Title: Zinc limitation and the Mycolicibacterium smegmatis proteome

Wild-type Mycolicibacterium smegmatis mc2155 was grown in Sauton's medium without added zinc (about 100 nM) or with 6 µM zinc sulfate. Zinc is a cofactor for many proteins, including several ribosomal proteins. When zinc runs short, mycobacteria induce zinc-independent paralogues of these ribosomal proteins and an oxidative stress response. Whole-cell proteins were compared by spectral counting.

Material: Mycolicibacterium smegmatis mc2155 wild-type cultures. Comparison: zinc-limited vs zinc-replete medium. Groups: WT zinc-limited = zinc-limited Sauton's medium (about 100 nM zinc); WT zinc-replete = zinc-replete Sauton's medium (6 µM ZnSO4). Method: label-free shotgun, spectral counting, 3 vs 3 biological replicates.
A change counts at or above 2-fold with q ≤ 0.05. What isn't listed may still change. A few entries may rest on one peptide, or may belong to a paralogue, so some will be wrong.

Of 6935 proteins tested, 75 were higher and 45 lower in “WT zinc-limited” than in “WT zinc-replete”.

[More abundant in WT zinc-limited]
symbol	protein	fold_change	consistent_replicates
MSMEG_6059	IrpA	84×	3/3
MSMEG_6747	Oxidoreductase	79×	3/3
rpsR1	Small ribosomal subunit protein bS18A	70×	3/3
MSMEG_4351	Oxidoreductase YjgI	63×	3/3
MSMEG_0424	Hsp20/alpha crystallin family protein	25×	3/3
MSMEG_1514	Luciferase-like domain-containing protein	24×	3/3
kstR	HTH-type transcriptional repressor KstR	24×	3/3
MSMEG_3302	Short-chain dehydrogenase/reductase SDR	21×	3/3
MSMEG_5732	Monooxygenase	20×	3/3
MSMEG_6804	Sugar ABC transporter substrate-binding protein	19×	3/3
mca	Mycothiol S-conjugate amidase	16×	3/3
MSMEG_2791	Pyridoxamine 5'-phosphate oxidase family protein	13×	3/3
MSMEG_1236	Mpr protein	13×	3/3
MSMEG_6233	Metallo-beta-lactamase domain-containing protein	12×	3/3
MSMEG_6933		7.1×	3/3
MSMEG_4399	Mucin	6.7×	3/3
MSMEG_0224	O-methyltransferase MdmC	6.6×	3/3
MSMEG_3247	Branched-chain amino acid ABC transporter substrate-binding protein	6.3×	3/3
proA	Gamma-glutamyl phosphate reductase	5×	3/3
MSMEG_2027	Nitroreductase	5×	3/3
MSMEG_2850	Mycobacterial family protein 11 protein	4.4×	3/3
MSMEG_4296	Protease	3.9×	3/3
MSMEG_0114	Extracellular solute-binding protein, family protein 3	3.8×	3/3
MSMEG_4891	Alkyl hydroperoxide reductase C	3.4×	3/3
MSMEG_2092	D-aminopeptidase	2.8×	3/3
MSMEG_4533	Sulfate-binding protein	2.6×	3/3

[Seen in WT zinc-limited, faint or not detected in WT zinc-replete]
gene	protein	replicates_detected
MSMEG_6049	Secreted protein	3/3
MSMEG_4064	Zinc-binding alcohol dehydrogenase	3/3
MSMEG_6859	Oxidoreductase	3/3
MSMEG_4303	Methyltransferase	3/3
MSMEG_6753	Oxidoreductase, short chain dehydrogenase/reductase family protein	3/3
MSMEG_6068		3/3
MSMEG_3012	Acetyl-CoA acetyltransferases	3/3
MSMEG_4141	Luciferase-like domain-containing protein	3/3
MSMEG_3581	FabG protein	3/3
MSMEG_3242	Starvation-inducible DNA-binding protein or fine tangled pili major subunit	3/3
MSMEG_2177	Fmnh2-utilizing oxygenase	3/3
MSMEG_0600	3-oxoacyl-[acyl-carrier-protein] reductase MabA	3/3
MSMEG_6581	Oxidoreductase, short chain dehydrogenase/reductase family protein	3/3
MSMEG_3137	Oxidoreductase	3/3
MSMEG_6783	Integral membrane protein	3/3
egtB	Hercynine oxygenase	3/3
MSMEG_1999	Uncharacterized protein	3/3
MSMEG_6050	Solute-binding lipoprotein	3/3
MSMEG_0773	Acetyltransferase	3/3
MSMEG_6498	PASTA domain-containing protein	3/3
MSMEG_1755	Anti-sigm factor, ChrR	3/3
MSMEG_3544	Luciferase-like domain-containing protein	3/3
rpsN	Small ribosomal subunit protein uS14A	3/3
MSMEG_3021	Replication-associated recombination protein A	3/3
MSMEG_0089	Chromosome condensation protein	3/3
rpmG2	Large ribosomal subunit protein bL33B	3/3
MSMEG_1016	Secreted protein	3/3
MSMEG_2920	Aldo/keto reductase	3/3
MSMEG_4465	Cutinase	3/3
MSMEG_6046	Cation ABC transporter, ATP-binding protein, putative	3/3
MSMEG_6070		3/3
MSMEG_3680	PASTA domain-containing protein	3/3
MSMEG_1114	Short chain dehydrogenase	3/3
MSMEG_1011	Short chain dehydrogenase	3/3
MSMEG_1751	Norsolorinic acid reductase	3/3
MSMEG_0640	Oligopeptide transport ATP-binding protein OppD	3/3
MSMEG_0469	Transcriptional regulatory protein PadR	3/3
MSMEG_4220	Pyridoxal phosphate homeostasis protein	3/3
MSMEG_3513	Enhanced intracellular survival protein	3/3
MSMEG_4385	ABC transporter oligopeptide binding protein	3/3
MSMEG_2175	Nitrilotriacetate monooxygenase component A	3/3
MSMEG_3437	Esterase family protein	3/3
MSMEG_6052	ABC transport protein, ATP-binding subunit	3/3
MSMEG_2365		3/3
MSMEG_5558	PASTA domain-containing protein	3/3
MSMEG_5164	Zinc-type alcohol dehydrogenase-like protein	3/3
MSMEG_3583	Monooxygenase	3/3
MSMEG_4032	Zinc-binding alcohol dehydrogenase	3/3
MSMEG_3447	Two-component system response regulator	3/3

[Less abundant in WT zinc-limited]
gene	protein	fold_change	consistent_replicates
MSMEG_6508	MarR-family protein transcriptional regulator	32×	3/3
MSMEG_3898		26×	3/3
MSMEG_1554		17×	3/3
MSMEG_2599	GntR-family protein transcriptional regulator	15×	3/3
mftB	Peptide chaperone MftB	13×	3/3
MSMEG_5355	Uncharacterized protein	10×	3/3
MSMEG_4313	Glyoxalase/bleomycin resistance protein/dioxygenase	9.6×	3/3
rpsR2	Small ribosomal subunit protein bS18B	7.9×	3/3
MSMEG_2754	DUF3039 domain-containing protein	7.4×	3/3
MSMEG_0069	Translation initiation factor IF-2 protein	6.6×	3/3
MSMEG_3932	14 kDa antigen	5.7×	3/3
MSMEG_5170	Pyridoxamine 5'-phosphate oxidase family protein	4.8×	3/3
MSMEG_1191	DUF5652 domain-containing protein	4.6×	3/3
MSMEG_3491	Uncharacterized protein	4.4×	3/3
MSMEG_3244	Uncharacterized protein	4.2×	3/3
MSMEG_1060	Lsr2 protein	4.2×	3/3
dut	Deoxyuridine 5'-triphosphate nucleotidohydrolase	3.6×	3/3
MSMEG_1951	Conserved domain protein	3.6×	3/3
MSMEG_4692	Uncharacterized protein MSMEG_4692/MSMEI_4575	3.5×	3/3
MSMEG_6305	Uncharacterized protein	3.5×	3/3
MSMEG_2261	DUF1641 domain-containing protein	3.4×	3/3
MSMEG_3674	PASTA domain-containing protein	3.2×	3/3
MSMEG_0814	Membrane protein	2.8×	3/3
MSMEG_5837	Glutathione peroxidase	2.8×	3/3
MSMEG_5770	Uncharacterized protein	2.8×	3/3
sigH	ECF RNA polymerase sigma factor SigH	2.3×	3/3
MSMEG_4199	Phospholipid-binding protein, PBP family	2.3×	3/3
MSMEG_5412	Immunogenic protein MPT63	2.3×	3/3
MSMEG_0194	Serine esterase, cutinase family protein	2.2×	3/3

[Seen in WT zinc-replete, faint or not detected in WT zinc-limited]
gene_or_accession	protein_name	replicates_detected
MSMEG_2784		3/3
MSMEG_5154	DUF1059 domain-containing protein	3/3
MSMEG_2171	L-carnitine dehydratase/bile acid-inducible protein F	3/3
rpmG1	Large ribosomal subunit protein bL33A	3/3
MSMEG_3419	Ferritin-like domain-containing protein	3/3
MSMEG_0127	Oxidoreductase, zinc-binding dehydrogenase family protein	3/3
MSMEG_1066	Uncharacterized protein	3/3
MSMEG_5904	Ferredoxin	3/3
MSMEG_6192	DUF4177 domain-containing protein	3/3
rpmE	Large ribosomal subunit protein bL31	3/3
MSMEG_2276		3/3
def	Peptide deformylase	3/3
nrdR	Transcriptional repressor NrdR	3/3
MSMEG_1151	DNA-binding protein	3/3
MSMEG_5988	Uncharacterized protein	3/3
MSMEG_4985	Beta-carbonic anhydrase 1	3/3

The ribosomal paralogues switch: bS18A and bL33B rise in zinc-limited cells, while bS18B, bL33A and bL31 fall or are not detected. Several antioxidant and redox proteins increase, including mycothiol S-conjugate amidase, alkyl hydroperoxide reductase C and many oxidoreductases, though glutathione peroxidase and the sigma factor SigH fall. A zinc-binding alcohol dehydrogenase appears only under zinc limitation, so not every zinc-binding protein is lost.